Ly6/PLAUR domain-containing protein 8 preproprotein (LYPD8), Sus scrofa

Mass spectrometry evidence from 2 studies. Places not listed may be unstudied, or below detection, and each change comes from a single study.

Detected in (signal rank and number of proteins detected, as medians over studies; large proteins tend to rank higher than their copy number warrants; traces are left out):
• ileal contents | rank 140 of 270 (1 study)
• distal colon | rank 830 of 3200 (1 study)
• proximal colon | rank 960 of 3500 (1 study)
• duodenum | rank 1100 of 3500 (1 study)
• stomach pylorus | rank 1400 of 3000 (1 study)